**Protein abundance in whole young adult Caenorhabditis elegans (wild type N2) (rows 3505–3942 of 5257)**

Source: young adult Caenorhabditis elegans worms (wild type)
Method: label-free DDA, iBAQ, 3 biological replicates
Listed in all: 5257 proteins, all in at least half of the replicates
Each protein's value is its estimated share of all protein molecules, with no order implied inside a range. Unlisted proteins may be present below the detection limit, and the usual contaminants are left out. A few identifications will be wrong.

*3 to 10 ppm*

| Gene | Protein |
| --- | --- |
| aagr-1 | P-type domain-containing protein |
| aat-1 | Large neutral amino acids transporter small subunit 1 |
| aat-9 | Amino acid transporter |
| acbp-5 | Acyl-CoA-binding domain-containing protein 6 |
| acl-7 | Dihydroxyacetone phosphate acyltransferase |
| acp-5 | ACid Phosphatase family |
| acs-3 | Long-chain-fatty-acid--CoA ligase |
| adal-1 | Adenosine deaminase-like protein |
| afmd-2 | Alpha/beta hydrolase fold-3 domain-containing protein |
| ain-2 | ALG-1 |
| algn-11 | GDP-Man:Man(3)GlcNAc(2)-PP-Dol alpha-1,2-mannosyltransferase |
| alkb-8 | Fe2OG dioxygenase domain-containing protein |
| ani-2 | Anillin-like protein 2 |
| anmt-2 | Nicotinamide N-methyltransferase |
| apm-3 | MHD domain-containing protein |
| ash-2 | Set1/Ash2 histone methyltransferase complex subunit ash-2 |
| ath-1 | palmitoyl-protein hydrolase |
| B0252.5 | Uncharacterized protein B0252.5 |
| B0310.1 | Uncharacterized protein B0310.1 |
| B0564.2 | Fe2OG dioxygenase domain-containing protein |
| bath-2 | BTB domain-containing protein |
| bcs-1 | Mitochondrial chaperone BCS1 |
| bgal-1 | Beta-galactosidase |
| brap-2 | BRCA1-associated protein homolog 2 |
| btb-14 | BTB/POZ domain-containing protein Y57A10B.3 |
| C01A2.2 | Uncharacterized protein |
| C04C11.1 | SCP domain-containing protein |
| C06A6.2 | MADF domain-containing protein |
| C06E1.9 | Uncharacterized protein C06E1.9 |
| C13B4.1 | DOMON domain-containing protein |
| C15H9.4 | Transmembrane and coiled-coil domains protein 2 |
| C23G10.7 | Probable tRNA (uracil-O(2)-)-methyltransferase |
| C24B5.4 | DUF1907 domain-containing protein |
| C26B9.1 | PH domain-containing protein |
| C26F1.3 | Uncharacterized protein C26F1.3 |
| C27A7.5 | asparaginase |
| C34E10.10 | rRNA-processing protein UTP23 homolog |
| C36E6.2 | Next to BRCA1 central domain-containing protein |
| C37H5.5 | Nucleolar complex protein 3 homolog |
| C39B5.6 | Glutamyl-tRNA(Gln) amidotransferase subunit B, mitochondrial |
| C39E9.12 | SAP domain-containing protein |
| C44C10.9 | CX domain-containing protein |
| C44H4.4 | Chorein N-terminal domain-containing protein |
| C45G9.9 | Uncharacterized protein C45G9.9 |
| C46A5.6 | Uncharacterized protein |
| C46F11.4 | RNA helicase |
| C49A9.2 | Telo_bind domain-containing protein |
| C52B9.4 | GOST seven transmembrane domain-containing protein |
| C53A5.17 | tRNA (guanine(37)-N(1))-methyltransferase |
| C55A6.7 | DeHydrogenases, Short chain |
| cah-3 | Putative carbonic anhydrase 3 |
| capg-1 | Condensin complex subunit capg-1 |
| ccdc-55 | Nuclear speckle splicing regulatory protein 1 homolog |
| ced-7 | ABC transporter ced-7 |
| ceeh-1 | Epoxide hydrolase 1 |
| ceeh-2 | Epoxide hydrolase 2 |
| ceh-38 | Homeobox protein ceh-38 |
| cel-1 | mRNA-capping enzyme |
| CELE_D1086.11 | DUF19 domain-containing protein |
| CELE_D2063.1 | alcohol dehydrogenase |
| CELE_E01G4.6 | CPG4 domain-containing protein |
| CELE_F02D8.4 | Peptidase M14 carboxypeptidase A domain-containing protein |
| CELE_F07F6.8 | Apolipoprotein L3-like |
| CELE_F11A10.6 | Transmembrane protein 115 |
| CELE_F11G11.4 | Uncharacterized protein |
| CELE_F13D12.5 | Transmembrane protein |
| CELE_F13E9.11 | Transmembrane protein |
| CELE_F14H3.4 | Uncharacterized protein |
| CELE_F17C11.12 | Major facilitator superfamily (MFS) profile domain-containing protein |
| CELE_F17C8.3 | F-box domain-containing protein |
| CELE_F17C8.9 | Aspartate dehydrogenase domain-containing protein |
| CELE_F18C12.3 | Serum response factor-binding protein 1 |
| CELE_F18H3.4 | Lebercilin domain-containing protein |
| CELE_F21D5.6 | Ribonuclease H2 subunit B wHTH domain-containing protein |
| CELE_F25H9.6 | Flavoprotein domain-containing protein |
| CELE_F32D8.5 | Transmembrane protein 70 homolog, mitochondrial |
| CELE_F41E6.12 | DUF19 domain-containing protein |
| CELE_F48A11.4 | F-box associated domain-containing protein |
| CELE_F49C12.15 | Serine/arginine repetitive matrix protein 2-like |
| CELE_F54F7.2 | ZP domain-containing protein |
| CELE_F55D12.2 | CRAL-TRIO domain-containing protein |
| CELE_F58F9.3 | Restriction endonuclease |
| CELE_H01G02.1 | Apple domain-containing protein |
| CELE_H20J04.4 | RNA helicase |
| CELE_H27A22.1 | Glutaminyl-peptide cyclotransferase |
| CELE_H35B03.1 | START domain-containing protein |
| CELE_K04A8.1 | Methyltransf_11 domain-containing protein |
| CELE_K07C5.3 | PARP-type domain-containing protein |
| CELE_K08C7.6 | GLPGLI family protein |
| CELE_K10C3.4 | Transmembrane protein 98 |
| CELE_K11D12.13 | BPTI/Kunitz inhibitor domain-containing protein |
| CELE_M18.3 | Asparagine synthetase domain-containing protein |
| CELE_M7.8 | aralkylamine N-acetyltransferase |
| CELE_R02F11.3 | Cation efflux protein cytoplasmic domain-containing protein |
| CELE_R02F2.7 | Myb-binding protein 1A-like protein |
| CELE_R03E9.2 | Glycosyl hydrolase family 63 C-terminal domain-containing protein |
| CELE_R03G8.6 | Aminopeptidase |
| CELE_R03H10.2 | Transmembrane protein |
| CELE_R08F11.1 | Non-lysosomal glucosylceramidase |
| CELE_R144.11 | DUF5683 domain-containing protein |
| CELE_T01D3.6 | IgGFc-binding protein-like |
| CELE_T03D8.6 | Gamma-glutamyltransferase |
| CELE_T04A8.8 | Rad60/SUMO-like domain-containing protein |
| CELE_T04C9.1 | Rho GTPase-activating protein 26 |
| CELE_T04F3.1 | Aminotransferase class I/classII large domain-containing protein |
| CELE_T09B4.2 | Torsin-1B |
| CELE_T10B11.6 | Transmembrane protein 53 |
| CELE_T10B5.8 | NADH:flavin oxidoreductase/NADH oxidase N-terminal domain-containing protein |
| CELE_T14F9.2 | Uncharacterized protein |
| CELE_T18D3.1 | WD repeat-containing protein 89 |
| CELE_T19C4.1 | Secretory carrier membrane protein |
| CELE_T20B3.1 | Choline/carnitine acyltransferase domain-containing protein |
| CELE_T20F5.6 | RING-type domain-containing protein |
| CELE_T21B10.3 | THO complex subunit 2 |
| CELE_T21B10.4 | Uncharacterized protein |
| CELE_T22B7.7 | HotDog ACOT-type domain-containing protein |
| CELE_T24B8.4 | WH2 domain-containing protein |
| CELE_T28H10.2 | ShKT domain-containing protein |
| CELE_W04E12.7 | Nucleoside-diphosphate kinase |
| CELE_W05B5.1 | Uncharacterized protein |
| CELE_W05F2.6 | RRM domain-containing protein |
| CELE_Y110A2AR.1 | Receptor expression-enhancing protein |
| CELE_Y15E3A.4 | Major facilitator superfamily (MFS) profile domain-containing protein |
| CELE_Y17G9B.5 | Evolutionarily conserved signaling intermediate in Toll pathway, mitochondrial |
| CELE_Y32H12A.7 | ABC1 atypical kinase-like domain-containing protein |
| CELE_Y38E10A.17 | DUF3945 domain-containing protein |
| CELE_Y39B6A.3 | Iron-sulfur cluster assembly 1 homolog, mitochondrial |
| CELE_Y41D4B.11 | DUF1014-domain-containing protein |
| CELE_Y47A7.2 | Venom polypeptide |
| CELE_Y47G6A.19 | Zinc carboxypeptidase A 1 |
| CELE_Y48A6B.7 | CMP/dCMP-type deaminase domain-containing protein |
| CELE_Y48E1B.3 | Geranylgeranyl transferase type-1 subunit beta |
| CELE_Y48E1C.2 | carnosine N-methyltransferase |
| CELE_Y49E10.21 | RAD50-interacting protein 1 |
| CELE_Y51A2D.18 | Major facilitator superfamily (MFS) profile domain-containing protein |
| CELE_Y53G8B.2 | Acyltransferase |
| CELE_Y54G11A.1 | PKD_channel domain-containing protein |
| CELE_Y57G11A.2 | Vitelline membrane outer layer protein 1 |
| CELE_Y57G7A.6 | Domain of unknown function WSN domain-containing protein |
| CELE_Y59C2A.2 | TMV resistance protein N-like |
| CELE_Y62E10A.20 | Tim44-like domain-containing protein |
| CELE_Y65A5A.2 | Glycoprotein |
| CELE_Y69A2AR.1 | Brix domain-containing protein |
| CELE_Y69A2AR.16 | Exportin-4 |
| CELE_Y71H2AM.12 | Ras-related protein Rab-18 |
| CELE_Y71H2AM.3 | E3 ubiquitin-protein ligase E3D |
| CELE_Y71H2AM.6 | DNA/pantothenate metabolism flavoprotein C-terminal domain-containing protein |
| CELE_Y73C8B.2 | AB hydrolase-1 domain-containing protein |
| CELE_Y76B12C.6 | TPR_REGION domain-containing protein |
| CELE_Y92H12BL.4 | MTTase N-terminal domain-containing protein |
| CELE_Y92H12BL.5 | diphosphoinositol-polyphosphate diphosphatase |
| CELE_ZK154.4 | Uncharacterized protein |
| CELE_ZK418.5 | BOS complex subunit TMEM147 |
| CELE_ZK546.2 | Disease resistance R13L4/SHOC-2-like LRR domain-containing protein |
| cest-9.1 | Carboxylesterase type B domain-containing protein |
| chd-3 | Chromodomain-helicase-DNA-binding protein 3 homolog |
| chin-1 | Chimerin 2 |
| cids-2 | CID domain-containing protein |
| ckb-2 | Choline kinase B2 |
| cku-70 | Ku domain-containing protein |
| coa-4 | Cytochrome Oxidase Assembly subunits |
| coh-1 | Rad21_Rec8 domain-containing protein |
| cox-18 | Cytochrome OXidase assembly protein |
| cpsf-1 | Probable cleavage and polyadenylation specificity factor subunit 1 |
| cpsf-2 | Probable cleavage and polyadenylation specificity factor subunit 2 |
| crld-1 | Protein disulfide isomerase crld-1 |
| crml-1 | CARMIL pleckstrin homology domain-containing protein |
| crn-3 | Exosome complex component 10 homolog |
| ctr-9 | RNA polymerase-associated protein CTR9 |
| cus-2 | 17S U2 SnRNP complex component HTATSF1 |
| cutc-1 | Copper homeostasis protein cutC homolog |
| cwc-15 | Spliceosome-associated protein CWC15 homolog |
| cyb-1 | G2/mitotic-specific cyclin-B1 |
| cyld-1 | ubiquitinyl hydrolase 1 |
| cyn-16 | Spliceosome-associated protein CWC27 homolog |
| cyn-2 | Peptidyl-prolyl cis-trans isomerase 2 |
| cyn-8 | Peptidyl-prolyl cis-trans isomerase 8 |
| cyp-33a1 | CYtochrome P450 family |
| ddo-1 | D-aspartate oxidase 1 |
| dhfr-1 | Putative dihydrofolate reductase |
| dlc-2 | Probable dynein light chain 2, cytoplasmic |
| dnj-22 | J domain-containing protein |
| dod-18 | Nucleotide PPase |
| dpf-2 | Dipeptidyl peptidase family member 2 |
| dpy-26 | Condensin complex subunit dpy-26 |
| dpy-28 | Condensin complex subunit 1 |
| drh-1 | Dicer-related helicase |
| dsl-6 | Delta-like protein |
| dxbp-1 | DNA/RNA-binding protein Kin17 WH-like domain-containing protein |
| E02H1.5 | Uncharacterized protein E02H1.5 |
| eat-16 | Regulator of G-protein signaling 7 |
| efk-1 | Eukaryotic elongation factor 2 kinase |
| efl-1 | E2F/DP family winged-helix DNA-binding domain-containing protein |
| elpc-4 | Elongator complex protein 4 |
| emb-30 | Abnormal embryogenesis protein 30 |
| epg-2 | Ectopic P granules protein 2 |
| epg-4 | Ectopic P granules protein 4 |
| exoc-7 | Exocyst complex component 7 |
| F09G2.8 | Probable phospholipase D F09G2.8 |
| F10B5.2 | Protein AAR2 homolog |
| F13B12.1 | IWS1-like protein |
| F25B5.3 | Putative cytosolic 5'-nucleotidase 3 |
| F26E4.3 | Uncharacterized peptidase C1-like protein F26E4.3 |
| F29A7.6 | Protein F29A7.6 |
| F40F8.1 | UMP-CMP kinase 2 |
| faah-3 | Amidase domain-containing protein |
| fask-1 | RAP domain-containing protein |
| fbf-2 | Fem-3 mRNA-binding factor 2 |
| fbxa-101 | DUF38 domain-containing protein |
| fbxc-52 | F-box C protein |
| fitm-2 | Acyl-coenzyme A diphosphatase FITM2 |
| flor-1 | Protein kinase domain-containing protein |
| fmo-4 | Dimethylaniline monooxygenase |
| fpn-1.1 | Solute carrier family 40 member |
| frh-1 | Frataxin, mitochondrial |
| fusm-2 | Mitochondrial elongation factor G2 |
| fust-1 | RNA-binding protein FUS |
| fut-8 | Alpha-(1,6)-fucosyltransferase |
| fzy-1 | WD repeat-containing protein fzy-1 |
| gad-3 | Probable aldehyde oxidase gad-3 |
| garr-1 | Probable H/ACA ribonucleoprotein complex subunit 1-like protein |
| gcy-28 | Receptor-type guanylate cyclase gcy-28 |
| gex-2 | Cytoplasmic FMR1-interacting protein homolog |
| gid-1 | B30.2/SPRY domain-containing protein |
| glna-2 | Putative glutaminase 2 |
| glrx-10 | Glutaredoxin-1 |
| gly-9 | Probable N-acetylgalactosaminyltransferase 9 |
| gpa-16 | Guanine nucleotide-binding protein alpha-16 subunit |
| gpa-17 | G Protein, Alpha subunit |
| grd-13 | GRounDhog (Hedgehog-like family) |
| gst-4 | Glutathione S-transferase 4 |
| hbs-1 | Tr-type G domain-containing protein |
| hda-3 | Histone deacetylase |
| herd-1 | Helicase sen1 |
| hex-2 | beta-N-acetylhexosaminidase |
| hmit-1.3 | Proton myo-inositol cotransporter hmit-1.3 |
| hpo-32 | Remorin_C domain-containing protein |
| hrpa-2 | RRM domain-containing protein |
| hsb-1 | Heat shock factor-binding protein 1 |
| hsp-12.3 | SHSP domain-containing protein |
| hsp-17 | SHSP domain-containing protein |
| htp-1 | HORMA domain-containing protein |
| icp-1 | Incenp-like protein ICP-1 |
| igdb-2/igdb-1 | Ig-like and fibronectin type-III domain-containing protein 2 |
| imp-1 | IntraMembrane Protease (IMPAS) family |
| ina-1 | Integrin alpha ina-1 |
| intk-1 | INTaKe |
| ints-7 | Integrator complex subunit 7 |
| ints-8 | INTegrator complex Subunit homolog |
| ints-9 | Beta-Casp domain-containing protein |
| ipla-3 | phospholipase A2 |
| jmjd-5 | JmjC domain-containing protein 5 |
| K07C11.7 | UPF0046 protein K07C11.7 |
| klp-18 | Kinesin-like protein |
| kola-3 | EGF-like domain-containing protein |
| kola-5 | EGF-like domain-containing protein |
| lact-4 | Beta-lactamase-related domain-containing protein |
| lact-5 | Beta-lactamase-related domain-containing protein |
| lam-3 | Laminin subunit alpha lam-3 |
| let-363 | Target of rapamycin homolog |
| let-504 | NF-kappa-B-activating protein C-terminal domain-containing protein |
| lias-1 | Lipoyl synthase, mitochondrial |
| lin-41 | Protein lin-41 |
| lin-5 | Spindle apparatus protein lin-5 |
| lin-65 | LIN-65L |
| lin-66 | GATA-type domain-containing protein |
| lmd-1 | LysM domain-containing protein |
| lnkn-1 | Protein linkin |
| lpd-2 | LiPid Depleted |
| lron-3 | LRRCT domain-containing protein |
| lrp-1 | Low-density lipoprotein receptor-related protein |
| luc-7l3 | Luc7-like protein 3 |
| maa-1 | ACB domain-containing protein |
| madd-3 | Probable dual specificity protein kinase madd-3 |
| mage-1 | MAGE domain-containing protein |
| math-20 | MATH domain-containing protein |
| math-38 | MATH domain-containing protein |
| mbug-1 | CUB-like domain-containing protein |
| mel-11 | cGMP-dependent protein kinase interacting domain-containing protein |
| met-2 | Histone-lysine N-methyltransferase met-2 |
| metl-17 | Methyltransferase-like protein 17, mitochondrial |
| mfn-1 | Mitoferrin |
| mif-1 | L-dopachrome isomerase |
| mlcd-1 | Malonyl-CoA decarboxylase, mitochondrial |
| mlt-11 | Papilin |
| moc-3 | Adenylyltransferase and sulfurtransferase MOCS3 |
| mog-1 | Probable pre-mRNA-splicing factor ATP-dependent RNA helicase mog-1 |
| morc-1 | ATPase morc-1 |
| mrp-3 | ABC transmembrane type-1 domain-containing protein |
| mrp-7 | Multidrug resistance protein mrp-7 |
| mrpl-34 | Large ribosomal subunit protein mL43 |
| mrps-34 | Mitochondrial Ribosomal Protein, Small |
| mtm-6 | Phosphatidylinositol-3,5-bisphosphate 3-phosphatase MTMR6 |
| mup-4 | Transmembrane matrix receptor MUP-4 |
| mut-7 | Exonuclease mut-7 |
| myo-6 | Myosin motor domain-containing protein |
| nas-11 | Zinc metalloproteinase nas-11 |
| ndua-13 | NADH dehydrogenase [ubiquinone] 1 alpha subcomplex subunit 13 |
| nkcc-1 | Solute carrier family 12 member 1 |
| nmad-1 | DNA N6-methyl adenine demethylase |
| nol-10 | NUC153 domain-containing protein |
| nol-9 | Polynucleotide 5'-hydroxyl-kinase nol-9 |
| nse-4 | Non-structural maintenance of chromosomes element 4 |
| nsun-4 | 5-cytosine rRNA methyltransferase nsun-4 |
| ntl-11 | CCR4-NOT transcription complex subunit 11 |
| O61802 |  |
| obr-2 | Oxysterol-binding protein |
| obr-3 | PH domain-containing protein |
| orc-3 | ORC_WH_C domain-containing protein |
| orc-4 | ORC (Origin Recognition Complex) subunit |
| pamn-1 | Probable peptidyl-glycine alpha-amidating monooxygenase pamn-1 |
| paxt-1 | Partner of xrn-2 protein 1 |
| pch-2 | Putative pachytene checkpoint protein 2 |
| pcp-2 | Peptidase S28 |
| pde-4 | Probable 3',5'-cyclic-AMP phosphodiesterase pde-4 |
| pde-6 | Probable 3',5'-cyclic phosphodiesterase pde-6 |
| pfs-2 | pre-mRNA 3' end processing protein pfs-2 |
| pgal-1 | Probable peptidyl-alpha-hydroxyglycine alpha-amidating lyase pgal-1 |
| pgap-1 | GPI inositol-deacylase |
| phat-4 | ShKT domain-containing protein |
| pinn-1 | Peptidyl-prolyl cis-trans isomerase |
| pitr-1 | Phosphate transporter |
| pix-1 | SH3 domain-containing protein |
| pkc-1 | Protein kinase C-like 1B |
| pkhm-2 | RUN domain-containing protein |
| pkn-1 | protein kinase C |
| plag-15 | PhosphoLipase A2 Group |
| pld-1 | Phospholipase |
| pmlr-1 | FHA domain-containing protein |
| pmp-4 | ABC transporter domain-containing protein |
| pnk-1 | pantothenate kinase |
| popl-4 | Ribonuclease P protein subunit p29 |
| ppfr-1 | Serine/threonine-protein phosphatase 4 regulatory subunit 1 |
| ppfr-4 | Serine/threonine-protein phosphatase 4 regulatory subunit ppfr-4 |
| pqbp-1.1 | WW domain-containing protein |
| pqn-39 | PCI domain-containing protein |
| pri-1 | DNA primase small subunit |
| pri-2 | DNA primase large subunit |
| pro-1 | Pre-rRNA-processing protein pro-1 |
| prp-40 | WW domain-containing protein ZK1098.1 |
| prpf-4 | Serine/threonine-protein kinase PRP4 homolog |
| Q22419 |  |
| Q23398 |  |
| Q9NAH1 | DNA polymerase |
| Q9U2K2 |  |
| rab-3 | Ras-related protein Rab-3 |
| rad-50 | DNA repair protein rad-50 |
| rars-2 | Probable arginine--tRNA ligase, mitochondrial |
| rbm-28 | RRM domain-containing protein |
| rcan-1 | Calcipressin-like protein |
| rep-1 | Rab proteins geranylgeranyltransferase component A 1 |
| repo-1 | Splicing factor 3A subunit 2 |
| rga-1 | Rho-GAP domain-containing protein |
| rga-8 | Rho-GAP domain-containing protein |
| rif-1.1 | CID domain-containing protein |
| rme-6 | Receptor-mediated endocytosis protein 6 |
| rpap-2 | Putative RNA polymerase II subunit B1 CTD phosphatase rpap-2 |
| rpap-3 | RNA polymerase II-associated protein 3 |
| rpc-25 | DNA-directed RNA polymerase III subunit RPC8 |
| sams-5 | Probable S-adenosylmethionine synthase 5 |
| san-1 | BUB1 N-terminal domain-containing protein |
| sde-2 | Replication stress response regulator SDE2 |
| sdpn-1 | SH3 domain-containing protein |
| sec-3 | Exocyst complex component 1 |
| sec-6 | Exocyst complex component 3 |
| sec-8 | Exocyst complex component 4 |
| sel-11 | E3 ubiquitin-protein ligase hrd-1 |
| seld-1 | Probable selenide, water dikinase |
| serr-1 | Serine racemase |
| set-30 | MYND-type domain-containing protein |
| sftd-3 | Vesicle transport protein |
| sin-3 | Paired amphipathic helix protein sin-3 |
| slc-36.5 | Amino acid transporter transmembrane domain-containing protein |
| slmp-1 | FHA domain-containing protein |
| smg-9 | Nonsense-mediated mRNA decay factor SMG9 |
| smgl-1 | Neuroblastoma-amplified sequence |
| smu-2 | Smu-2 suppressor of mec-8 and unc-52 protein |
| snrp-40.2 | WD_REPEATS_REGION domain-containing protein |
| snt-1 | Synaptotagmin-1 |
| sor-3 | Sop-2-related protein 3 |
| spch-1 | SPerm CHromatin enriched |
| spg-20 | Inheritance of peroxisomes protein 1 |
| srdf-3 | Polyprenal reductase |
| sup-35 | Regulator of microtubule dynamics protein 1 |
| sut-6 | FHA domain-containing protein |
| szy-2 | Protein phosphatase inhibitor 2 |
| T19C3.5 | Uncharacterized protein T19C3.5 |
| tag-196 | Cathepsin F |
| tag-250 | Putative protein tag-250 |
| tag-296 |  |
| tag-307 | ApaG domain-containing protein |
| tag-325 | WW domain-containing protein tag-325 |
| tat-1 | Phospholipid-transporting ATPase tat-1 |
| tat-5 | Probable phospholipid-transporting ATPase tat-5 |
| tbc-3 | Rab-GAP TBC domain-containing protein |
| tdpt-1 | 5'-tyrosyl-DNA phosphodiesterase |
| test-1 | Thyroglobulin type-1 domain-containing protein |
| tgt-2 | Queuine tRNA-ribosyltransferase accessory subunit 2 |
| tlk-1 | Serine/threonine-protein kinase tousled-like 1 |
| toca-1 | Transducer of Cdc42-dependent actin assembly protein 1 homolog |
| trip-4 | ASC-1 |
| trpp-11 | Trafficking protein particle complex subunit 11 domain-containing protein |
| trpp-8 | Trafficking protein particle complex subunit 8 |
| tsr-1 |  |
| ttr-47 | Transthyretin-like family protein |
| txdc-15 | Thioredoxin domain-containing protein |
| ubc-9 | SUMO-conjugating enzyme UBC9 |
| ubr-1 | E3 ubiquitin-protein ligase ubr-1 |
| ubr-4 | UBR-type domain-containing protein |
| ubxn-2 | UBX domain-containing protein 2 |
| ugt-19 | glucuronosyltransferase |
| ugt-45 | glucuronosyltransferase |
| ugt-50 | Putative UDP-glucuronosyltransferase ugt-50 |
| unc-119 | Protein unc-119 |
| unc-16 | JNK-interacting protein |
| unc-57 | Endophilin-A homolog |
| unc-73 | CRAL-TRIO domain-containing protein |
| usp-50 | ubiquitinyl hydrolase 1 |
| vps-33.1 | Vacuolar protein sorting-associated protein 33A |
| vps-41 | Vacuolar protein sorting-associated protein 41 homolog |
| vsra-1 | Piwi domain-containing protein |
| vti-1 | t-SNARE coiled-coil homology domain-containing protein |
| wdfy-2 | WD repeat and FYVE domain-containing protein 2 |
| wht-2 | ABC transporter domain-containing protein |
| wrt-1 | Warthog protein 1 |
| wsp-1 | CRIB domain-containing protein |
| Y17G7B.18 | Probable RNA methyltransferase Y17G7B.18 |
| Y73F4A.2 | DOMON domain-containing protein Y73F4A.2 |
| Y75B8A.31 | FAM172 family protein homolog Y75B8A.31 |
| yars-1 | Tyrosine--tRNA ligase |
| ZC412.3 | Uncharacterized protein ZC412.3 |
| zipt-11 | Zinc transporter ZIP11 |
| ZK370.4 | Patatin-like phospholipase domain-containing protein ZK370.4 |
| ZK512.8 | Uncharacterized protein ZK512.8 |
| ZK632.2 | Uncharacterized protein ZK632.2 |
| ZK688.5 | Uncharacterized protein ZK688.5 |
| zmp-3 | Matrix metalloproteinase-C |
| zyg-8 | Serine/threonine-protein kinase zyg-8 |